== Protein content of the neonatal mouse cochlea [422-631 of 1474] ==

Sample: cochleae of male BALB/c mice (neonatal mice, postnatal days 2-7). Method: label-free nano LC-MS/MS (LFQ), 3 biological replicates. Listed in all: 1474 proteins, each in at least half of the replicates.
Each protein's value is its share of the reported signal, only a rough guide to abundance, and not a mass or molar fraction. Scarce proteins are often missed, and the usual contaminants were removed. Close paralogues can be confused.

rank	symbol	protein	share (%)	found in
422	Rtcb	RNA-splicing ligase RtcB homolog	0.033	3/3
423	Snrpd3	Small nuclear ribonucleoprotein Sm D3	0.033	3/3
424	Idh3a	Isocitrate dehydrogenase [NAD] subunit alpha, mitochondrial	0.033	3/3
425	Npc2	NPC intracellular cholesterol transporter 2	0.033	3/3
426	Fkbp9	Peptidyl-prolyl cis-trans isomerase FKBP9	0.033	3/3
427	Pcna	Proliferating cell nuclear antigen	0.033	3/3
428	Serpinf1	Pigment epithelium-derived factor	0.032	3/3
429	Tmod3	Tropomodulin-3	0.032	3/3
430	Lasp1	LIM and SH3 domain protein 1	0.032	3/3
431	Capns1	Calpain small subunit 1	0.032	3/3
432	Dbnl	Drebrin-like protein	0.032	3/3
433	Psma3	Proteasome subunit alpha type-3	0.032	3/3
434	Cdkn1c	Cyclin-dependent kinase inhibitor 1C	0.032	3/3
435	Pdcd6ip	Programmed cell death 6-interacting protein	0.032	3/3
436	Cttn	Src substrate cortactin	0.032	3/3
437	Otor	Otoraplin	0.032	3/3
438	Cct7	T-complex protein 1 subunit eta	0.032	3/3
439	Psat1	Phosphoserine aminotransferase	0.031	3/3
440	Prelp	Prolargin	0.031	3/3
441	Grn	Progranulin	0.031	3/3
442	Ube2v1	Ubiquitin-conjugating enzyme E2 variant 1	0.031	3/3
443	Macroh2a1	Core histone macro-H2A.1	0.031	3/3
444	Eif3i	Eukaryotic translation initiation factor 3 subunit I	0.031	3/3
445	Clu	Clusterin	0.031	3/3
446	Scin	Scinderin	0.031	3/3
447	Hnrnpul2	Heterogeneous nuclear ribonucleoprotein U-like protein 2	0.031	3/3
448	Dcps	m7GpppX diphosphatase	0.031	3/3
449	Capzb	F-actin-capping protein subunit beta	0.03	3/3
450	Des	Desmin	0.03	3/3
451	Cstb	Cystatin-B	0.03	3/3
452	Rnase4	Ribonuclease 4	0.03	3/3
453	Septin7	Septin-7	0.03	3/3
454	Pdhb	Pyruvate dehydrogenase E1 component subunit beta, mitochondrial	0.03	3/3
455	Atp5f1d	ATP synthase F(1) complex subunit delta, mitochondrial	0.03	3/3
456	Fh	Fumarate hydratase, mitochondrial	0.03	3/3
457	Hadh	Hydroxyacyl-coenzyme A dehydrogenase, mitochondrial	0.03	3/3
458	Acat2	Acetyl-CoA acetyltransferase, cytosolic	0.03	3/3
459	Nefh	Neurofilament heavy polypeptide	0.03	3/3
460	Rpl11	Large ribosomal subunit protein uL5	0.03	3/3
461	Rps6	Small ribosomal subunit protein eS6	0.03	3/3
462	Oc90	Otoconin-90	0.03	3/3
463	Prdx3	Thioredoxin-dependent peroxide reductase, mitochondrial	0.03	3/3
464	Cthrc1	Collagen triple helix repeat-containing protein 1	0.029	3/3
465	Ddx1	ATP-dependent RNA helicase DDX1	0.029	3/3
466	Rpl14	Large ribosomal subunit protein eL14	0.029	3/3
467	Adh5	Alcohol dehydrogenase class-3	0.029	3/3
468	Rps25	Small ribosomal subunit protein eS25	0.029	3/3
469	Hnrnpdl	Heterogeneous nuclear ribonucleoprotein D-like	0.029	3/3
470	RTRAF	RNA transcription, translation and transport factor protein	0.029	3/3
471	Ewsr1	RNA-binding protein EWS	0.029	3/3
472	Nap1l4	Nucleosome assembly protein 1-like 4	0.029	3/3
473	Ndufs1	NADH-ubiquinone oxidoreductase 75 kDa subunit, mitochondrial	0.029	3/3
474	Rpl7	Large ribosomal subunit protein uL30	0.029	3/3
475	Got1	Aspartate aminotransferase, cytoplasmic	0.029	3/3
476	Pafah1b2	Platelet-activating factor acetylhydrolase IB subunit alpha2	0.028	3/3
477	Sh3bgrl	Adapter Sh3bgrl	0.028	3/3
478	Caprin1	Caprin-1	0.028	3/3
479	Psmc5	26S proteasome regulatory subunit 8	0.028	3/3
480	Snrnp70	U1 small nuclear ribonucleoprotein 70 kDa	0.028	3/3
481	Alyref	THO complex subunit 4	0.028	3/3
482	Ezr	Ezrin	0.028	3/3
483	Snrpd2	Small nuclear ribonucleoprotein Sm D2	0.028	3/3
484	S100a10	Protein S100-A10	0.028	3/3
485	G3bp1	Ras GTPase-activating protein-binding protein 1	0.028	3/3
486	Anp32b	Acidic leucine-rich nuclear phosphoprotein 32 family member B	0.028	3/3
487	Coch	Cochlin	0.027	3/3
488	Cnbp	CCHC-type zinc finger nucleic acid binding protein	0.027	3/3
489	Rab11b/Rab11a	Ras-related protein Rab-11B	0.027	3/3
490	Tpr	Nucleoprotein TPR	0.027	3/3
491	Aldh9a1	4-trimethylaminobutyraldehyde dehydrogenase	0.027	3/3
492	Sri	Sorcin	0.027	3/3
493	Ap2b1	AP-2 complex subunit beta	0.027	3/3
494	Pzp	Pregnancy zone protein	0.027	3/3
495	Serbp1	SERPINE1 mRNA-binding protein 1	0.027	3/3
496	Cat	Catalase	0.027	3/3
497	Rpl5	Large ribosomal subunit protein uL18	0.027	3/3
498	Txndc17	Thioredoxin domain-containing protein 17	0.026	3/3
499	Pspc1	Paraspeckle component 1	0.026	3/3
500	Cdv3	Protein CDV3	0.026	3/3
501	Skt	Sickle tail protein	0.026	3/3
502	Ctsk	Cathepsin K	0.026	3/3
503	Psme1	Proteasome activator complex subunit 1	0.026	3/3
504	Eif1	Eukaryotic translation initiation factor 1	0.026	3/3
505	Prrc1	Protein PRRC1	0.026	3/3
506	Vdac2	Non-selective voltage-gated ion channel VDAC2	0.025	3/3
507	Tbca	Tubulin-specific chaperone A	0.025	3/3
508	Pak2	Serine/threonine-protein kinase PAK 2	0.025	3/3
509	Slc25a4	ADP/ATP translocase 1	0.025	3/3
510	Glrx3	Glutaredoxin-3	0.025	3/3
511	Sf1	Splicing factor 1	0.025	3/3
512	Oxct1	Succinyl-CoA:3-ketoacid coenzyme A transferase 1, mitochondrial	0.025	3/3
513	Eif4h	Eukaryotic translation initiation factor 4H	0.025	3/3
514	Gdi1	Rab GDP dissociation inhibitor alpha	0.025	3/3
515	Rdx	Radixin	0.025	3/3
516	Impa1	Inositol monophosphatase 1	0.025	3/3
517	Rps9	Small ribosomal subunit protein uS4	0.025	3/3
518	Rpl8	Large ribosomal subunit protein uL2	0.025	3/3
519	Mtap	S-methyl-5'-thioadenosine phosphorylase	0.025	3/3
520	Numa1	Nuclear mitotic apparatus protein 1	0.025	3/3
521	Gmfb	Glia maturation factor beta	0.025	3/3
522	Phpt1	14 kDa phosphohistidine phosphatase	0.024	3/3
523	Iqgap1	Ras GTPase-activating-like protein IQGAP1	0.024	3/3
524	Hpx	Hemopexin	0.024	3/3
525	Galk1	Galactokinase	0.024	3/3
526	Dpy30	Protein dpy-30 homolog	0.024	3/3
527	Ctsz	Cathepsin Z	0.024	3/3
528	Arhgdib	Rho GDP-dissociation inhibitor 2	0.024	3/3
529	Ppp1cb	Serine/threonine-protein phosphatase PP1-beta catalytic subunit	0.024	3/3
530	Vps35	Vacuolar protein sorting-associated protein 35	0.024	3/3
531	Marcksl1	MARCKS-related protein	0.024	3/3
532	Txnrd1	Thioredoxin reductase 1, cytoplasmic	0.024	3/3
533	Btf3	Transcription factor BTF3	0.024	3/3
534	Fasn	Fatty acid synthase	0.024	3/3
535	Cbx1	Chromobox protein homolog 1	0.023	3/3
536	Fkbp4	Peptidyl-prolyl cis-trans isomerase FKBP4	0.023	3/3
537	Mmp9	Matrix metalloproteinase-9	0.023	3/3
538	Sh3gl1	Endophilin-A2	0.023	3/3
539	Arl3	ADP-ribosylation factor-like protein 3	0.023	3/3
540	Gaa	Lysosomal alpha-glucosidase	0.023	3/3
541	Cops4	COP9 signalosome complex subunit 4	0.023	3/3
542	Dhx9	ATP-dependent RNA helicase A	0.023	3/3
543	Cfl2	Cofilin-2	0.023	3/3
544	Efemp2	EGF-containing fibulin-like extracellular matrix protein 2	0.023	3/3
545	Col10a1	Collagen alpha-1(X) chain	0.023	3/3
546	Anxa3	Annexin A3	0.023	3/3
547	Pdcd5	Programmed cell death protein 5	0.022	3/3
548	Ndufs6	NADH dehydrogenase [ubiquinone] iron-sulfur protein 6, mitochondrial	0.022	3/3
549	Nans	N-acetylneuraminate-9-phosphate synthase	0.022	3/3
550	U2af1/U2af1l4	Splicing factor U2AF 35 kDa subunit	0.022	3/3
551	Tjp1	Tight junction protein 1	0.022	3/3
552	Ptn	Pleiotrophin	0.022	3/3
553	Adk	Adenosine kinase	0.022	3/3
554	Hmgb1	High mobility group protein B1	0.022	3/3
555	Lta4h	Leukotriene A-4 hydrolase	0.022	3/3
556	Serpine2	Glia-derived nexin	0.022	3/3
557	Dazap1	DAZ-associated protein 1	0.022	3/3
558	Puf60	Poly(U)-binding-splicing factor PUF60	0.021	3/3
559	Clic4	Chloride intracellular channel protein 4	0.021	3/3
560	Ubap2l	Ubiquitin-associated protein 2-like	0.021	3/3
561	Elavl1	ELAV-like protein 1	0.021	3/3
562	Mdk	Midkine	0.021	3/3
563	Atp1a1	Sodium/potassium-transporting ATPase subunit alpha-1	0.021	3/3
564	Lsm8	U6 snRNA-associated Sm-like protein LSm8	0.021	3/3
565	Eif3f	Eukaryotic translation initiation factor 3 subunit F	0.021	3/3
566	Cpq	Carboxypeptidase Q	0.021	3/3
567	Cops8	COP9 signalosome complex subunit 8	0.021	3/3
568	Dcn	Decorin	0.021	3/3
569	Ptms	Parathymosin	0.021	2/3
570	Krt18	Keratin, type I cytoskeletal 18	0.021	3/3
571	Ugp2	UTP--glucose-1-phosphate uridylyltransferase	0.021	3/3
572	Eif6	Eukaryotic translation initiation factor 6	0.021	3/3
573	Chmp4b	Charged multivesicular body protein 4b	0.02	3/3
574	Tubb2a	Tubulin beta-2A chain	0.02	3/3
575	Rsu1	Ras suppressor protein 1	0.02	3/3
576	Rpl18	Large ribosomal subunit protein eL18	0.02	3/3
577	Mmp13	Collagenase 3	0.02	3/3
578	Rab1a	Ras-related protein Rab-1A	0.02	3/3
579	Ssb	Lupus La protein homolog	0.02	3/3
580	Rpl31	Large ribosomal subunit protein eL31	0.02	3/3
581	Lrp1	Prolow-density lipoprotein receptor-related protein 1	0.02	3/3
582	Pdha1	Pyruvate dehydrogenase E1 component subunit alpha, somatic form, mitochondrial	0.02	3/3
583	Alpl	Alkaline phosphatase, tissue-nonspecific isozyme	0.02	3/3
584	Pygb	Glycogen phosphorylase, brain form	0.02	3/3
585	Tra2b	Transformer-2 protein homolog beta	0.02	3/3
586	Fbln5	Fibulin-5	0.019	3/3
587	Ckm	Creatine kinase M-type	0.019	3/3
588	Psmd2	26S proteasome non-ATPase regulatory subunit 2	0.019	3/3
589	Btf3l4	Transcription factor BTF3 homolog 4	0.019	3/3
590	Tsc22d1	TSC22 domain family protein 1	0.019	3/3
591	Spr	Sepiapterin reductase	0.019	3/3
592	Ivd	Isovaleryl-CoA dehydrogenase, mitochondrial	0.019	3/3
593	Snrpb/Snrpn	Small nuclear ribonucleoprotein-associated protein B	0.019	3/3
594	Qki	KH domain-containing RNA-binding protein QKI	0.019	3/3
595	Cp	Ceruloplasmin	0.019	3/3
596	Strap	Serine-threonine kinase receptor-associated protein	0.019	3/3
597	Krt8	Keratin, type II cytoskeletal 8	0.019	3/3
598	Gpx7	Glutathione peroxidase 7	0.019	3/3
599	Mpst	3-mercaptopyruvate sulfurtransferase	0.019	3/3
600	Plg	Plasminogen	0.019	3/3
601	Sucla2	Succinate--CoA ligase [ADP-forming] subunit beta, mitochondrial	0.019	3/3
602	Selenbp1/Selenbp2	Methanethiol oxidase	0.019	3/3
603	Ube2l3	Ubiquitin-conjugating enzyme E2 L3	0.019	3/3
604	Prx	Periaxin	0.018	3/3
605	Ahcyl2	Putative adenosylhomocysteinase 3	0.018	3/3
606	Eif3b	Eukaryotic translation initiation factor 3 subunit B	0.018	3/3
607	Rps15a	Small ribosomal subunit protein uS8	0.018	3/3
608	Twf1	Twinfilin-1	0.018	3/3
609	Rpl22	Large ribosomal subunit protein eL22	0.018	3/3
610	Hadhb	Trifunctional enzyme subunit beta, mitochondrial	0.018	3/3
611	Rpl27	Large ribosomal subunit protein eL27	0.018	3/3
612	Ppp2ca	Serine/threonine-protein phosphatase 2A catalytic subunit alpha isoform	0.018	3/3
613	Pafah1b3	Platelet-activating factor acetylhydrolase IB subunit alpha1	0.018	3/3
614	Psmd11	26S proteasome non-ATPase regulatory subunit 11	0.018	3/3
615	U2af2	Splicing factor U2AF 65 kDa subunit	0.018	3/3
616	Fkbp3	Peptidyl-prolyl cis-trans isomerase FKBP3	0.018	3/3
617	Tgm2	Protein-glutamine gamma-glutamyltransferase 2	0.018	3/3
618	Actr1a	Alpha-centractin	0.018	3/3
619	Sf3b3	Splicing factor 3B subunit 3	0.018	3/3
620	Arpc4	Actin-related protein 2/3 complex subunit 4	0.018	3/3
621	Map1b	Microtubule-associated protein 1B	0.018	3/3
622	Psmb3	Proteasome subunit beta type-3	0.018	3/3
623	Rpl19	Large ribosomal subunit protein eL19	0.018	3/3
624	Prmt1	Protein arginine N-methyltransferase 1	0.018	3/3
625	Gc	Vitamin D-binding protein	0.018	3/3
626	Eif4b	Eukaryotic translation initiation factor 4B	0.018	3/3
627	Col6a1	Collagen alpha-1(VI) chain	0.018	3/3
628	Lamb1	Laminin subunit beta-1	0.018	3/3
629	Atp6v1g1	V-type proton ATPase subunit G 1	0.018	3/3
630	Ilf2	Interleukin enhancer-binding factor 2	0.018	3/3
631	Cdc37	Hsp90 co-chaperone Cdc37	0.017	3/3